== vkg Viking, isoform A in Drosophila melanogaster ==

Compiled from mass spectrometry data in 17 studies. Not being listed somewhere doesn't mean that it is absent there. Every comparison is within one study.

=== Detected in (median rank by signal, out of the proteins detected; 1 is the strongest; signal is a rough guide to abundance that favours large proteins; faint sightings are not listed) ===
* male accessory gland — #140 of 1500 (1 study)
* trachea — #100 of 700 (1 study)
* testis — #310 of 5700 (1 study)
* female reproductive tract — #170 of 1700 (1 study)
* midgut — #190 of 1900 (2 studies, 110 to 270)
* S2 cells — #190 of 1400 (1 study)
* S2 cells (Drosophila melanogaster with Cricket paralysis virus) — #240 of 1400 (1 study)
* head — #740 of 5300 (3 studies, 320 to 1600)
* whole body — #740 of 3100 (3 studies, 580 to 990)
* larva — #1200 of 5100 (2 studies, 480 to 1900)
* flight muscle — #970 of 2200 (1 study)
* prepupa — #2500 of 6900 (1 study)

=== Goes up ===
* whole third instar Drosophila melanogaster larvae; POLγ exonuclease-deficient mtDNA mutator vs tamas wild-type control: 1.9x (n=4)

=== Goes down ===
* dissected guts of adult male Drosophila melanogaster; P. entomophila infection (6 h) vs uninfected: 1.9x (n=5)
* dissected guts of adult male Drosophila melanogaster; P. entomophila infection (16 h) vs uninfected: 4x (n=5)
* dissected guts of adult female Drosophila melanogaster; P. entomophila infection (16 h) vs uninfected: 7.1x (n=5)
* indirect flight muscles of adult Drosophila melanogaster; salm knockdown vs wild type: 1.7x (n=2)
* whole third instar Drosophila melanogaster larvae; heterozygous dilp1 mutation vs mtDNA mutator alone: 1.8x (n=4)

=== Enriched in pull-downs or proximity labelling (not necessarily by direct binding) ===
* NeutrAvidin pull-downs of biotinylated proteins from fat body of Drosophila melanogaster larvae 6 h after wing imaginal disc ablation; Golgi Mgat2-TurboID vs cytosolic V5-TurboID labeling: 5.3x (n=3)
* NeutrAvidin pull-downs of biotinylated proteins from fat body of Drosophila melanogaster larvae 6 h after wing imaginal disc ablation; ER BirA*G3-ER vs cytosolic V5-TurboID labeling: 15x (n=3)
* NeutrAvidin pull-downs of biotinylated proteins from fat body of Drosophila melanogaster larvae 0 h after wing imaginal disc ablation; Golgi Mgat2-TurboID vs cytosolic V5-TurboID labeling: 13x (n=3)
* NeutrAvidin pull-downs of biotinylated proteins from fat body of Drosophila melanogaster larvae 0 h after wing imaginal disc ablation; ER BirA*G3-ER vs cytosolic V5-TurboID labeling: 25x (n=3)
* biotinylated proteins pulled down from larval hemolymph of Drosophila melanogaster expressing a biotin ligase in the fat body; Golgi Mgat2-TurboID vs cytosolic V5-TurboID: 5.6x (n=3)
* biotinylated proteins pulled down from larval hemolymph of Drosophila melanogaster expressing a biotin ligase in the fat body; Golgi Mgat2-TurboID vs lacZ control without TurboID: quantified only in Golgi Mgat2-TurboID (n=3)
* biotinylated proteins pulled down from larval hemolymph of Drosophila melanogaster expressing a biotin ligase in the fat body; ER BirA*G3-ER vs lacZ control without TurboID: quantified only in ER BirA*G3 (n=3)
* streptavidin pull-downs of biotinylated proteins from Drosophila S2 cells; dSTING-MiniTurbo pull-down vs EGFP control: 2.3x (n=6)